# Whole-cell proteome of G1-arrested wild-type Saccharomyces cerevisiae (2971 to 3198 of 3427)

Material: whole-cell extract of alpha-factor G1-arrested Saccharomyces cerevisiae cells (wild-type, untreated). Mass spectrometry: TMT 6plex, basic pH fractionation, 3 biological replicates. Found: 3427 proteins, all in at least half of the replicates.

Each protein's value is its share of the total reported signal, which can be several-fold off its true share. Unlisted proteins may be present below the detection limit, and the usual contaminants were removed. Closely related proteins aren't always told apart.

2971. Oleate-activated transcription factor 1 (OAF1): 19 ppm
2972. Cysteine protease ATG4 (ATG4): 19 ppm
2973. Inositol phosphosphingolipids phospholipase C (ISC1): 19 ppm
2974. Uncharacterized membrane protein YDL180W (YDL180W): 19 ppm
2975. Protein transport protein SFT2 (SFT2): 19 ppm
2976. Pre-mRNA-splicing factor CWC26 (BUD13): 19 ppm
2977. Indoleamine 2,3-dioxygenase (BNA2): 19 ppm
2978. Suppressor protein MPT5 (MPT5): 18 ppm
2979. Small ribosomal subunit protein uS5m (MRPS5): 18 ppm
2980. Polyamine oxidase FMS1 (FMS1): 18 ppm
2981. ARF3-interacting protein 1 (AFI1): 18 ppm
2982. S-methylmethionine permease 1 (MMP1): 18 ppm
2983. Long chronological lifespan protein 2 (LCL2): 18 ppm
2984. Endoplasmic reticulum junction formation protein lunapark (LNP1): 18 ppm
2985. Actin-like protein ARP6 (ARP6): 18 ppm
2986. Halotolerance protein HAL1 (HAL1): 18 ppm
2987. Small ribosomal subunit protein bS6m (MRP17): 18 ppm
2988. Putative methyltransferase YGR283C (YGR283C): 18 ppm
2989. Oxidant-induced cell-cycle arrest protein 5 (OCA5): 18 ppm
2990. Origin recognition complex subunit 2 (ORC2): 18 ppm
2991. Histone acetyltransferase ESA1 (ESA1): 18 ppm
2992. Low-affinity phosphate transporter PHO90 (PHO90): 18 ppm
2993. Bud site selection protein 9 (BUD9): 18 ppm
2994. Serine/threonine-protein phosphatase PP-Z2 (PPZ2): 18 ppm
2995. Putative redox protein FMP46, mitochondrial (FMP46): 18 ppm
2996. Putative tyrosine-protein phosphatase OCA1 (OCA1): 18 ppm
2997. Inner kinetochore subunit MHF2 (MHF2): 18 ppm
2998. Chromatin modification-related protein EAF5 (EAF5): 18 ppm
2999. Glutamine sensor PIB2 (PIB2): 18 ppm
3000. Non-classical export protein 2 (NCE102): 18 ppm
3001. Monoacylglycerol lipase (MGL2): 18 ppm
3002. Vacuolar protein-sorting-associated protein 25 (VPS25): 18 ppm
3003. HDA1 complex subunit 3 (HDA3): 18 ppm
3004. Benzil reductase ((S)-benzoin forming) IRC24 (IRC24): 18 ppm
3005. Uncharacterized protein YFR018C (YFR018C): 17 ppm
3006. DNA repair protein RAD14 (RAD14): 17 ppm
3007. Putative transcription factor SEF1 (SEF1): 17 ppm
3008. Nicotinamide riboside kinase (NRK1): 17 ppm
3009. RQC trigger complex helicase SLH1 (SLH1): 17 ppm
3010. ATP-dependent permease MDL2, mitochondrial (MDL2): 17 ppm
3011. Large ribosomal subunit protein eL31B (RPL31B): 17 ppm
3012. Inner membrane mitoribosome receptor MBA1, mitochondrial (MBA1): 17 ppm
3013. Cytochrome B pre-mRNA-processing protein 2 (CBP2): 17 ppm
3014. E3 ubiquitin-protein ligase HUL5 (HUL5): 17 ppm
3015. Adenylyl-sulfate kinase (MET14): 17 ppm
3016. ATPase expression protein 2, mitochondrial (AEP2): 17 ppm
3017. Calcium-channel protein CCH1 (CCH1): 17 ppm
3018. Rho-GTPase-activating protein RGD2 (RGD2): 17 ppm
3019. Nitrogen permease regulator 3 (NPR3): 17 ppm
3020. Cullin-3 (CUL3): 17 ppm
3021. Lipid droplet phospholipase 1 (LPL1): 17 ppm
3022. Dihydrofolate reductase (DFR1): 17 ppm
3023. Ubiquitin-conjugating enzyme E2 6 (UBC6): 17 ppm
3024. Phosphatidylglycerophosphatase GEP4, mitochondrial (GEP4): 17 ppm
3025. Protein IBD2 (IBD2): 17 ppm
3026. Lysophosphatidic acid:oleoyl-CoA acyltransferase 1 (LOA1): 17 ppm
3027. Glycerophosphocholine phosphodiesterase GDE1 (GDE1): 17 ppm
3028. Golgi apparatus membrane protein TVP18 (TVP18): 17 ppm
3029. Cullin-8 (RTT101): 17 ppm
3030. Large ribosomal subunit protein eL15B (RPL15B): 17 ppm
3031. Increased recombination centers protein 22 (IRC22): 17 ppm
3032. Inositol diphosphatase SIW14 (SIW14): 17 ppm
3033. Origin recognition complex subunit 6 (ORC6): 17 ppm
3034. Lysophospholipase NTE1 (NTE1): 17 ppm
3035. Chromosome segregation in meiosis protein 3 (CSM3): 17 ppm
3036. E3 ubiquitin-protein ligase MAG2 (MAG2): 17 ppm
3037. Altered inheritance of mitochondria protein 23, mitochondrial (AIM23): 17 ppm
3038. Uncharacterized transporter ESBP6 (ESBP6): 17 ppm
3039. Triacylglycerol lipase 3 (TGL3): 16 ppm
3040. Iron-regulated transcriptional activator AFT1 (AFT1): 16 ppm
3041. Lipid droplet organization protein LDO45 (LDO45): 16 ppm
3042. UPF0045 protein ECM15 (ECM15): 16 ppm
3043. Protein SGT1 (SGT1): 16 ppm
3044. PAB1-binding protein 2 (PBP2): 16 ppm
3045. Vesicle-associated membrane protein-associated protein SCS22 (SCS22): 16 ppm
3046. Small ribosomal subunit protein uS12m (MRPS12): 16 ppm
3047. GTPase-interacting component 2 (GIC2): 16 ppm
3048. Sorting assembly machinery 37 kDa subunit (SAM37): 16 ppm
3049. High-affinity methionine permease (MUP1): 16 ppm
3050. Inner kinetochore subunit CNN1 (CNN1): 16 ppm
3051. Vacuolar protein-sorting-associated protein 24 (VPS24): 16 ppm
3052. Nitrogen regulatory protein GLN3 (GLN3): 16 ppm
3053. Threonine--tRNA ligase, mitochondrial (MST1): 16 ppm
3054. DNA ligase 1 (CDC9): 16 ppm
3055. Trafficking protein particle complex II-specific subunit 120 (TRS120): 16 ppm
3056. Protein STE5 (STE5): 16 ppm
3057. DNA polymerase epsilon subunit B (DPB2): 16 ppm
3058. FAD-linked sulfhydryl oxidase ERV2 (ERV2): 16 ppm
3059. ADP-ribosylation factor 2 (ARF2): 16 ppm
3060. Pre-mRNA polyadenylation factor FIP1 (FIP1): 16 ppm
3061. Exocyst complex component SEC6 (SEC6): 16 ppm
3062. Repressor of RNA polymerase III transcription MAF1 (MAF1): 16 ppm
3063. DNA replication complex GINS protein PSF2 (PSF2): 16 ppm
3064. Vacuolar fusion protein CCZ1 (CCZ1): 16 ppm
3065. Arginyl-tRNA--protein transferase 1 (ATE1): 15 ppm
3066. General transcription and DNA repair factor IIH subunit TFB2 (TFB2): 15 ppm
3067. DNA polymerase delta small subunit (POL31): 15 ppm
3068. NAD-dependent protein deacetylase HST1 (HST1): 15 ppm
3069. Chromatin assembly factor 1 subunit B (CAC2): 15 ppm
3070. Retrograde regulation protein 1 (RTG1): 15 ppm
3071. LSM complex subunit LSM3 (LSM3): 15 ppm
3072. Phosphatidate phosphatase APP1 (APP1): 15 ppm
3073. Small ribosomal subunit protein mS33 (RSM27): 15 ppm
3074. cAMP-dependent protein kinase type 3 (TPK3): 15 ppm
3075. Mediator of RNA polymerase II transcription subunit 14 (RGR1): 15 ppm
3076. NEDD8-conjugating enzyme UBC12 (UBC12): 15 ppm
3077. Protein ORM1 (ORM1): 15 ppm
3078. Cell morphogenesis protein PAG1 (TAO3): 15 ppm
3079. Autophagy-related protein 9 (ATG9): 15 ppm
3080. Uncharacterized protein ANR2 (ANR2): 15 ppm
3081. Uncharacterized protein YGR127W (YGR127W): 15 ppm
3082. Long-chain-fatty-acid--CoA ligase 3 (FAA3): 15 ppm
3083. Serine/threonine-protein kinase STE7 (STE7): 15 ppm
3084. DNA damage-binding protein CMR1 (CMR1): 15 ppm
3085. Uncharacterized protein YGR122W (YGR122W): 15 ppm
3086. Protein kinase-like protein SCY1 (SCY1): 15 ppm
3087. Protein MAK32 (MAK32): 15 ppm
3088. tRNA wybutosine-synthesizing protein 3 (TYW3): 15 ppm
3089. Transcriptional activator/repressor MOT3 (MOT3): 15 ppm
3090. E3 ubiquitin-protein ligase DMA2 (DMA2): 15 ppm
3091. Ceramide synthase subunit LIP1 (LIP1): 15 ppm
3092. Enhancer of polycomb-like protein 1 (EPL1): 15 ppm
3093. Calcipressin-like protein (RCN1): 15 ppm
3094. Glycine dehydrogenase (decarboxylating), mitochondrial (GCV2): 15 ppm
3095. CUE domain-containing protein CUE4 (CUE4): 15 ppm
3096. Cytosolic Fe-S cluster assembly factor CFD1 (CFD1): 15 ppm
3097. GPI-anchor transamidase (GPI8): 15 ppm
3098. DNA mismatch repair protein MLH1 (MLH1): 15 ppm
3099. Mannosyl phosphorylinositol ceramide synthase SUR1 (SUR1): 15 ppm
3100. DOCK-like protein 1 (DCK1): 15 ppm
3101. Histone-lysine N-methyltransferase, H3 lysine-79 specific (DOT1): 14 ppm
3102. Serine/threonine-protein kinase PKH3 (PKH3): 14 ppm
3103. UPF0743 protein YCR087C-A (YCR087C-A): 14 ppm
3104. Inner nuclear membrane protein SRC1 (SRC1): 14 ppm
3105. Vacuolar protein sorting-associated protein 72 (VPS72): 14 ppm
3106. Small ribosomal subunit protein uS14m (MRP2): 14 ppm
3107. Transcription initiation factor TFIID subunit 2 (TAF2): 14 ppm
3108. EST/SMG-like protein 2 (ESL2): 14 ppm
3109. MIOREX complex component 9 (MRX9): 14 ppm
3110. E3 ubiquitin-protein ligase UBR2 (UBR2): 14 ppm
3111. Membrane-anchored lipid-binding protein LAM4 (LAM4): 14 ppm
3112. Protein NNF2 (NNF2): 14 ppm
3113. Sporulation protein RMD8 (RMD8): 14 ppm
3114. Covalently-linked cell wall protein 12 (CCW12): 14 ppm
3115. Phosphopantothenoylcysteine decarboxylase subunit VHS3 (VHS3): 14 ppm
3116. Maintenance of telomere capping protein 4 (MTC4): 14 ppm
3117. Ribosome maturation protein SDO1 (SDO1): 14 ppm
3118. Protein DSF2 (DSF2): 14 ppm
3119. DER1-like family member protein 1 (DFM1): 14 ppm
3120. Altered inheritance of mitochondria protein 46, mitochondrial (AIM46): 14 ppm
3121. Pre-mRNA-splicing factor PRP46 (PRP46): 14 ppm
3122. Glutaredoxin-like protein YDR286C (YDR286C): 14 ppm
3123. Trafficking protein particle complex subunit 31 (TRS31): 13 ppm
3124. Transposon Ty1-ML1 Gag-Pol polyprotein (TY1B-ML1): 13 ppm
3125. Glycerol kinase (GUT1): 13 ppm
3126. Sterol uptake control protein 2 (UPC2): 13 ppm
3127. Putative COX1/OXI3 intron 1 protein (AI1): 13 ppm
3128. CRAL-TRIO domain-containing protein YKL091C (YKL091C): 13 ppm
3129. rRNA-processing protein CGR1 (CGR1): 13 ppm
3130. Altered inheritance of mitochondria protein 39, mitochondrial (AIM39): 13 ppm
3131. Dolichyl pyrophosphate Glc1Man9GlcNAc2 alpha-1,3-glucosyltransferase (ALG8): 13 ppm
3132. Minichromosome maintenance protein 10 (MCM10): 13 ppm
3133. COMPASS component SPP1 (SPP1): 13 ppm
3134. GPI transamidase component GAA1 (GAA1): 13 ppm
3135. Serine/threonine-protein kinase KIC1 (KIC1): 13 ppm
3136. Protein EGO2 (EGO2): 13 ppm
3137. tRNA (guanine(10)-N(2))-methyltransferase (TRM11): 13 ppm
3138. Transcription factor SKN7 (SKN7): 13 ppm
3139. Protein NUD1 (NUD1): 13 ppm
3140. Peroxisomal membrane protein PEX25 (PEX25): 13 ppm
3141. Uncharacterized protein YMR160W (YMR160W): 13 ppm
3142. Serine/threonine-protein kinase TOR2 (TOR2): 13 ppm
3143. Peroxisomal acyl-coenzyme A thioester hydrolase 1 (TES1): 13 ppm
3144. Serine/threonine-protein phosphatase PP2A-1 catalytic subunit (PPH21): 13 ppm
3145. Clathrin coat assembly protein AP180B (YAP1802): 13 ppm
3146. CTD kinase subunit alpha (CTK1): 13 ppm
3147. Protein BCH2 (BCH2): 13 ppm
3148. Non-structural maintenance of chromosome element 3 (NSE3): 13 ppm
3149. DUB-associated factor 1 (DUF1): 13 ppm
3150. Exosome complex component SKI6 (SKI6): 13 ppm
3151. GTPase-activating protein GYP6 (GYP6): 13 ppm
3152. Origin recognition complex subunit 4 (ORC4): 13 ppm
3153. Protein BCK2 (BCK2): 13 ppm
3154. GTPase MTG2, mitochondrial (MTG2): 13 ppm
3155. SWI5-dependent HO expression protein 4 (SHE4): 13 ppm
3156. Postreplication repair E3 ubiquitin-protein ligase RAD18 (RAD18): 13 ppm
3157. RNA exonuclease NGL1 (NGL1): 13 ppm
3158. Spliceosomal protein DIB1 (DIB1): 13 ppm
3159. Uncharacterized protein YMR130W (YMR130W): 13 ppm
3160. DNA repair protein RAD9 (RAD9): 13 ppm
3161. tRNA-specific adenosine deaminase subunit TAD3 (TAD3): 13 ppm
3162. Chromatin structure-remodeling complex protein RSC30 (RSC30): 13 ppm
3163. tRNA (guanine(9)-N1)-methyltransferase (TRM10): 12 ppm
3164. 56 kDa U1 small nuclear ribonucleoprotein component (SNU56): 12 ppm
3165. UPF0592 protein YDL073W (YDL073W): 12 ppm
3166. Ubiquitin ligase complex F-box protein UFO1 (UFO1): 12 ppm
3167. Protein HPH1 (FRT1): 12 ppm
3168. PH domain-containing protein YHR131C (YHR131C): 12 ppm
3169. Serine/threonine-protein phosphatase 4 regulatory subunit 3 (PSY2): 12 ppm
3170. 3-methyl-2-oxobutanoate hydroxymethyltransferase (ECM31): 12 ppm
3171. Altered inheritance of mitochondria protein 24, mitochondrial (AIM24): 12 ppm
3172. Autophagy-related protein 2 (ATG2): 12 ppm
3173. SAGA complex subunit HFI1 (HFI1): 12 ppm
3174. rRNA-processing protein FCF1 (FCF1): 12 ppm
3175. Heme-responsive zinc finger transcription factor HAP1 (HAP1): 12 ppm
3176. Inhibitory regulator protein IRA2 (IRA2): 12 ppm
3177. 30 kDa heat shock protein (HSP30): 12 ppm
3178. Protein NAM8 (NAM8): 12 ppm
3179. Dolichyl-diphosphooligosaccharide--protein glycosyltransferase subunit OST5 (OST5): 12 ppm
3180. Dolichyl-phosphate beta-glucosyltransferase (ALG5): 12 ppm
3181. Large ribosomal subunit protein mL49 (IMG2): 12 ppm
3182. Protein TEX1 (TEX1): 12 ppm
3183. Regulator of V-ATPase in vacuolar membrane protein 1 (RAV1): 12 ppm
3184. Phosphate system positive regulatory protein PHO4 (PHO4): 12 ppm
3185. Polyadenylation factor subunit 2 (PFS2): 12 ppm
3186. Arrestin-related trafficking adapter 5 (ART5): 12 ppm
3187. Defective in cullin neddylation protein 1 (DCN1): 12 ppm
3188. DNA repair protein RAD1 (RAD1): 12 ppm
3189. Serine/threonine-protein kinase BCK1/SLK1/SSP31 (BCK1): 11 ppm
3190. Respiratory supercomplex factor 2, mitochondrial (RCF2): 11 ppm
3191. Mitochondrial RNA-splicing protein MRS4 (MRS4): 11 ppm
3192. G1-specific transcription factors activator MSA1 (MSA1): 11 ppm
3193. Transposon Ty2-DR1 Gag-Pol polyprotein (TY2B-DR1): 11 ppm
3194. MEMO1 family protein MHO1 (MHO1): 11 ppm
3195. rRNA methyltransferase 2, mitochondrial (MRM2): 11 ppm
3196. ADP-ribosylation factor-like protein 3 (ARL3): 11 ppm
3197. Ethanolamine-phosphate cytidylyltransferase (ECT1): 11 ppm
3198. Metal homeostatis protein BSD2 (BSD2): 11 ppm